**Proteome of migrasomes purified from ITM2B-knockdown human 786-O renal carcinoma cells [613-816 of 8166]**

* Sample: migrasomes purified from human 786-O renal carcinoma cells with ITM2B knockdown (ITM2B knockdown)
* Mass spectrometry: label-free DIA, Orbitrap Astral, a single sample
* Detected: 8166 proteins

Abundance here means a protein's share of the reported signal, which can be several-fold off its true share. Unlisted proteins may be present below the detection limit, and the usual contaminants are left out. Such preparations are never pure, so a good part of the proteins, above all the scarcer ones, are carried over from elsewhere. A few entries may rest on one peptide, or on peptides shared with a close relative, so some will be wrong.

613. RAB35 [Q15286] [260 ppm, annotated in: cell membrane and membrane]
614. LRRC59 [Q96AG4] [260 ppm, annotated in: microsome membrane and endoplasmic reticulum]
615. RPL12 [P30050] [250 ppm, annotated in: cytoplasm]
616. HADHB [P55084] [250 ppm, annotated in: mitochondrion and endoplasmic reticulum]
617. CAPN2 [P17655] [250 ppm, annotated in: cytoplasm and cell membrane]
618. HNRNPM [P52272] [250 ppm, annotated in: nucleus and nucleolus]
619. EIF3B [P55884] [250 ppm, annotated in: cytoplasm and stress granule]
620. RHEB [Q15382] [250 ppm, annotated in: endomembrane system and lysosome]
621. ETFB [P38117] [250 ppm, annotated in: mitochondrion]
622. CD70 [P32970] [250 ppm, annotated in: cell membrane]
623. FBL [P22087] [250 ppm, annotated in: nucleus and nucleolus]
624. ECE1 [P42892] [250 ppm, annotated in: cell membrane]
625. MAP4 [P27816] [250 ppm, annotated in: cytoplasm and cytoskeleton]
626. SND1 [Q7KZF4] [250 ppm, annotated in: cytoplasm and nucleus]
627. SLC25A1 [P53007] [250 ppm, annotated in: mitochondrion]
628. CAPG [P40121] [250 ppm, annotated in: nucleus and cytoplasm]
629. RPL32 [P62910] [250 ppm, annotated in: cytoplasm]
630. LRRC8A [Q8IWT6] [250 ppm, annotated in: cell membrane and lysosome]
631. PPP2CB [P62714] [250 ppm, annotated in: cytoplasm and nucleus]
632. RPS11 [P62280] [250 ppm, annotated in: cytoplasm and nucleus]
633. TMED7 [Q9Y3B3] [250 ppm, annotated in: endoplasmic reticulum and Golgi]
634. CTNNA1 [P35221] [250 ppm, annotated in: cytoplasm and cytoskeleton]
635. ECH1 [Q13011] [250 ppm, annotated in: mitochondrion and peroxisome]
636. COMT [P21964] [250 ppm, annotated in: cytoplasm and cell membrane]
637. GNA11 [P29992] [250 ppm, annotated in: cell membrane and cytoplasm]
638. PSMD3 [O43242] [250 ppm]
639. RPS18 [P62269] [240 ppm, annotated in: cytoplasm]
640. TRIP13 [Q15645] [240 ppm]
641. ARHGDIA [P52565] [240 ppm, annotated in: cytoplasm]
642. G6PD [P11413] [240 ppm, annotated in: cytoplasm and cytosol]
643. LMNB1 [P20700] [240 ppm, annotated in: nucleus]
644. SUMO2 [P61956] [240 ppm, annotated in: nucleus and pml body]
645. RNH1 [P13489] [240 ppm, annotated in: cytoplasm and nucleus]
646. CHST14 [Q8NCH0] [240 ppm, annotated in: Golgi]
647. PASK [Q96RG2] [240 ppm, annotated in: cytoplasm and nucleus]
648. HNRNPR [O43390] [240 ppm, annotated in: nucleus and microsome]
649. PSMC2 [P35998] [240 ppm, annotated in: cytoplasm]
650. CTNNB1 [P35222] [240 ppm, annotated in: cytoplasm and nucleus]
651. RUVBL1 [Q9Y265] [240 ppm, annotated in: nucleus and nucleoplasm]
652. CNN2 [Q99439] [240 ppm]
653. ELOC [Q15369] [240 ppm, annotated in: nucleus]
654. FKBP1A [P62942] [240 ppm, annotated in: cytoplasm and cytosol]
655. AK4 [P27144] [240 ppm, annotated in: mitochondrion]
656. PUM3 [Q15397] [240 ppm, annotated in: nucleus and nucleolus]
657. ARPC3 [O15145] [240 ppm, annotated in: cytoplasm and cytoskeleton]
658. RPS5 [P46782] [240 ppm, annotated in: cytoplasm and nucleus]
659. SAMM50 [Q9Y512] [240 ppm, annotated in: mitochondrion and cytoplasm]
660. NOMO1 [Q15155] [240 ppm, annotated in: endoplasmic reticulum]
661. HNRNPH1 [P31943] [240 ppm, annotated in: nucleus and nucleoplasm]
662. MGST3 [O14880] [240 ppm, annotated in: mitochondrion]
663. ADGRE5 [P48960] [240 ppm, annotated in: cell membrane and secreted]
664. ARPC4 [P59998] [240 ppm, annotated in: cytoplasm and cytoskeleton]
665. UBE2L3 [P68036] [230 ppm, annotated in: nucleus and cytoplasm]
666. MRPL43 [Q8N983] [230 ppm, annotated in: mitochondrion]
667. OXA1L [Q15070] [230 ppm, annotated in: mitochondrion]
668. NUDC [Q9Y266] [230 ppm, annotated in: cytoplasm and cytoskeleton]
669. HSPA1L [P34931] [230 ppm]
670. PDCD5 [O14737] [230 ppm]
671. PC [P11498] [230 ppm, annotated in: mitochondrion]
672. STMN1 [P16949] [230 ppm, annotated in: cytoplasm and cytoskeleton]
673. RHOB [P62745] [230 ppm, annotated in: late endosome membrane and cell membrane]
674. PSMB5 [P28074] [230 ppm, annotated in: cytoplasm and nucleus]
675. TNRC6B [Q9UPQ9] [230 ppm, annotated in: cytoplasm and p-body]
676. AGK [Q53H12] [230 ppm, annotated in: mitochondrion]
677. PON2 [Q15165] [230 ppm, annotated in: membrane]
678. LAP3 [P28838] [230 ppm, annotated in: cytoplasm]
679. H1-2 [P16403] [230 ppm, annotated in: nucleus and chromosome]
680. GLO1 [Q04760] [230 ppm]
681. UGT1A6 [P19224] [230 ppm, annotated in: microsome and endoplasmic reticulum]
682. AIFM2 [Q9BRQ8] [230 ppm, annotated in: lipid droplet and cell membrane]
683. RUVBL2 [Q9Y230] [230 ppm, annotated in: nucleus and nucleoplasm]
684. TIMM9 [Q9Y5J7] [230 ppm, annotated in: mitochondrion]
685. HK1 [P19367] [230 ppm, annotated in: mitochondrion and cytoplasm]
686. DDT [P30046] [230 ppm, annotated in: cytoplasm]
687. SNRPD3 [P62318] [230 ppm, annotated in: cytoplasm and cytosol]
688. S100A16 [Q96FQ6] [230 ppm, annotated in: nucleus and nucleolus]
689. PYGB [P11216] [230 ppm]
690. HACD3 [Q9P035] [230 ppm, annotated in: endoplasmic reticulum]
691. GSTK1 [Q9Y2Q3] [230 ppm, annotated in: peroxisome]
692. CAPRIN1 [Q14444] [230 ppm, annotated in: cytoplasm and cytoplasmic ribonucleoprotein granule]
693. PLOD1 [Q02809] [230 ppm, annotated in: rough endoplasmic reticulum membrane]
694. TIMM50 [Q3ZCQ8] [230 ppm, annotated in: mitochondrion and nucleus]
695. MMUT [P22033] [230 ppm, annotated in: mitochondrion and cytoplasm]
696. TIMM13 [Q9Y5L4] [230 ppm, annotated in: mitochondrion]
697. SPCS1 [Q9Y6A9] [230 ppm, annotated in: endoplasmic reticulum]
698. ERP44 [Q9BS26] [230 ppm, annotated in: endoplasmic reticulum]
699. NDUFA4 [O00483] [230 ppm, annotated in: mitochondrion]
700. PDLIM1 [O00151] [220 ppm, annotated in: cytoplasm and cytoskeleton]
701. GSTO1 [P78417] [220 ppm, annotated in: cytoplasm and cytosol]
702. HSPA1A/HSPA1B [P0DMV8] [220 ppm, annotated in: cytoplasm and nucleus]
703. DARS1 [P14868] [220 ppm, annotated in: cytoplasm and cytosol]
704. PFDN2 [Q9UHV9] [220 ppm, annotated in: nucleus and cytoplasm]
705. NDUFAF7 [Q7L592] [220 ppm, annotated in: mitochondrion]
706. EIF3K [Q9UBQ5] [220 ppm, annotated in: nucleus and cytoplasm]
707. PLOD3 [O60568] [220 ppm, annotated in: rough endoplasmic reticulum and endoplasmic reticulum]
708. EPHX1 [P07099] [220 ppm, annotated in: microsome membrane and endoplasmic reticulum]
709. ATP5MJ [P56378] [220 ppm, annotated in: mitochondrion]
710. RBBP7 [Q16576] [220 ppm, annotated in: nucleus]
711. CTNND1 [O60716] [220 ppm, annotated in: cell junction and adherens junction]
712. CD81 [P60033] [220 ppm, annotated in: cell membrane and basolateral cell membrane]
713. ATL3 [Q6DD88] [220 ppm, annotated in: endoplasmic reticulum]
714. SYNGR2 [O43760] [220 ppm, annotated in: cytoplasmic vesicle membrane and cytoplasmic vesicle]
715. MTDH [Q86UE4] [220 ppm, annotated in: endoplasmic reticulum and nucleus]
716. REEP5 [Q00765] [220 ppm, annotated in: endoplasmic reticulum and sarcoplasmic reticulum membrane]
717. PDHB [P11177] [220 ppm, annotated in: mitochondrion]
718. NDUFA8 [P51970] [220 ppm, annotated in: mitochondrion]
719. RPS6KA3 [P51812] [220 ppm, annotated in: nucleus and cytoplasm]
720. RSF1 [Q96T23] [220 ppm, annotated in: nucleus]
721. STRAP [Q9Y3F4] [220 ppm, annotated in: cytoplasm and nucleus]
722. GFM1 [Q96RP9] [220 ppm, annotated in: mitochondrion]
723. CNDP2 [Q96KP4] [220 ppm, annotated in: cytoplasm]
724. EHD1 [Q9H4M9] [220 ppm, annotated in: recycling endosome membrane and early endosome membrane]
725. RHOT2 [Q8IXI1] [220 ppm, annotated in: mitochondrion]
726. OGDH [Q02218] [220 ppm, annotated in: mitochondrion and nucleus]
727. IPO4 [Q8TEX9] [220 ppm, annotated in: cytoplasm and nucleus]
728. SYNCRIP [O60506] [220 ppm, annotated in: cytoplasm and microsome]
729. NQO1 [P15559] [220 ppm, annotated in: cytoplasm and cytosol]
730. PDXK [O00764] [220 ppm, annotated in: cytoplasm and cytosol]
731. P4HA1 [P13674] [220 ppm, annotated in: endoplasmic reticulum]
732. CIP2A [Q8TCG1] [220 ppm, annotated in: cytoplasm and chromosome]
733. HNRNPL [P14866] [220 ppm, annotated in: nucleus and nucleoplasm]
734. HIP1 [O00291] [220 ppm, annotated in: cytoplasm and nucleus]
735. RARS1 [P54136] [220 ppm, annotated in: cytoplasm and cytosol]
736. PSMD1 [Q99460] [220 ppm]
737. PABPC4 [Q13310] [220 ppm, annotated in: cytoplasm]
738. ATP2B1 [P20020] [210 ppm, annotated in: cell membrane and basolateral cell membrane]
739. PSMD8 [P48556] [210 ppm]
740. HNRNPF [P52597] [210 ppm, annotated in: nucleus and nucleoplasm]
741. UBA6 [A0AVT1] [210 ppm]
742. HADH [Q16836] [210 ppm, annotated in: mitochondrion]
743. MCM2 [P49736] [210 ppm, annotated in: nucleus and chromosome]
744. RPS14 [P62263] [210 ppm, annotated in: cytoplasm and nucleus]
745. DHCR7 [Q9UBM7] [210 ppm, annotated in: endoplasmic reticulum]
746. EIF3E [P60228] [210 ppm, annotated in: cytoplasm and nucleus]
747. RPL10 [P27635] [210 ppm, annotated in: cytoplasm]
748. CBR1 [P16152] [210 ppm, annotated in: cytoplasm]
749. NCLN [Q969V3] [210 ppm, annotated in: endoplasmic reticulum]
750. PGD [P52209] [210 ppm, annotated in: cytoplasm]
751. GPX4 [P36969] [210 ppm, annotated in: mitochondrion and cytoplasm]
752. PGRMC1 [O00264] [210 ppm, annotated in: microsome membrane and smooth endoplasmic reticulum membrane]
753. PRPS2 [P11908] [210 ppm]
754. MESD [Q14696] [210 ppm, annotated in: endoplasmic reticulum]
755. ACO2 [Q99798] [210 ppm, annotated in: mitochondrion]
756. SOD1 [P00441] [210 ppm, annotated in: cytoplasm and nucleus]
757. PSMC5 [P62195] [210 ppm, annotated in: cytoplasm and nucleus]
758. SUCLG2 [Q96I99] [210 ppm, annotated in: mitochondrion]
759. PRKCA [P17252] [210 ppm, annotated in: cytoplasm and cell membrane]
760. TMEM33 [P57088] [210 ppm, annotated in: endoplasmic reticulum and melanosome]
761. PCBD1 [P61457] [200 ppm, annotated in: cytoplasm and nucleus]
762. TBCD [Q9BTW9] [200 ppm, annotated in: cell junction and tight junction]
763. TUBAL3 [A6NHL2] [200 ppm, annotated in: cytoplasm and cytoskeleton]
764. PSMD4 [P55036] [200 ppm]
765. RAB13 [P51153] [200 ppm, annotated in: cell membrane and cytoplasmic vesicle membrane]
766. SLC16A1 [P53985] [200 ppm, annotated in: cell membrane and basolateral cell membrane]
767. ERGIC1 [Q969X5] [200 ppm, annotated in: endoplasmic reticulum and Golgi]
768. SRRM2 [Q9UQ35] [200 ppm, annotated in: nucleus]
769. CDS1 [Q92903] [200 ppm, annotated in: endoplasmic reticulum]
770. EIF3M [Q7L2H7] [200 ppm, annotated in: cytoplasm]
771. NDUFAB1 [O14561] [200 ppm, annotated in: mitochondrion]
772. EIF3C [Q99613] [200 ppm, annotated in: cytoplasm]
773. OTUB1 [Q96FW1] [200 ppm, annotated in: cytoplasm]
774. RPS27 [P42677] [200 ppm, annotated in: cytoplasm and nucleus]
775. PPP1CA [P62136] [200 ppm, annotated in: cytoplasm and nucleus]
776. VARS1 [P26640] [200 ppm]
777. IKBIP [Q70UQ0] [200 ppm, annotated in: endoplasmic reticulum]
778. IGF2R [P11717] [200 ppm, annotated in: Golgi and endosome membrane]
779. PCNA [P12004] [200 ppm, annotated in: nucleus]
780. ARPC1B [O15143] [200 ppm, annotated in: cytoplasm and cytoskeleton]
781. RANGAP1 [P46060] [200 ppm, annotated in: cytoplasm and nucleus]
782. MOB1B/MOB1A [Q7L9L4] [200 ppm, annotated in: cytoplasm and nucleus]
783. ERAP2 [Q6P179] [200 ppm, annotated in: endoplasmic reticulum]
784. FKBP10 [Q96AY3] [200 ppm, annotated in: endoplasmic reticulum]
785. EIF3D [O15371] [200 ppm, annotated in: cytoplasm]
786. CNOT1 [A5YKK6] [200 ppm, annotated in: cytoplasm and p-body]
787. P3H1 [Q32P28] [200 ppm, annotated in: endoplasmic reticulum and secreted]
788. NME2P1 [O60361] [200 ppm]
789. ARL6IP1 [Q15041] [200 ppm, annotated in: endomembrane system and endoplasmic reticulum]
790. TFG [Q92734] [200 ppm, annotated in: endoplasmic reticulum]
791. UBA2 [Q9UBT2] [200 ppm, annotated in: cytoplasm and nucleus]
792. DIMT1 [Q9UNQ2] [200 ppm, annotated in: nucleus and nucleoplasm]
793. ATP5MK [Q96IX5] [200 ppm, annotated in: mitochondrion]
794. OAT [P04181] [200 ppm, annotated in: mitochondrion]
795. UQCR10 [Q9UDW1] [200 ppm, annotated in: mitochondrion]
796. STIM1 [Q13586] [200 ppm, annotated in: cell membrane and endoplasmic reticulum]
797. NEDD4L [Q96PU5] [200 ppm, annotated in: cytoplasm and Golgi]
798. RMDN1 [Q96DB5] [200 ppm, annotated in: cytoplasm and cytoskeleton]
799. ATP5MF [P56134] [200 ppm, annotated in: mitochondrion]
800. UGGT1 [Q9NYU2] [200 ppm, annotated in: endoplasmic reticulum]
801. ZFYVE16 [Q7Z3T8] [200 ppm, annotated in: cytoplasm and early endosome membrane]
802. PGAM5 [Q96HS1] [200 ppm, annotated in: mitochondrion]
803. CALM1/CALM2/CALM3 [P0DP23] [190 ppm, annotated in: cytoplasm and cytoskeleton]
804. PSAT1 [Q9Y617] [190 ppm]
805. PSMD6 [Q15008] [190 ppm]
806. JAGN1 [Q8N5M9] [190 ppm, annotated in: endoplasmic reticulum]
807. CPOX [P36551] [190 ppm, annotated in: mitochondrion]
808. GGCT [O75223] [190 ppm]
809. DTYMK [P23919] [190 ppm]
810. CNPY2 [Q9Y2B0] [190 ppm, annotated in: endoplasmic reticulum]
811. PHKB [Q93100] [190 ppm, annotated in: cell membrane]
812. MOCS1 [Q9NZB8] [190 ppm]
813. CPNE3 [O75131] [190 ppm, annotated in: nucleus and cytoplasm]
814. USP14 [P54578] [190 ppm, annotated in: cytoplasm and cell membrane]
815. UBE2N [P61088] [190 ppm, annotated in: nucleus and cytoplasm]
816. EIF3L [Q9Y262] [190 ppm, annotated in: cytoplasm]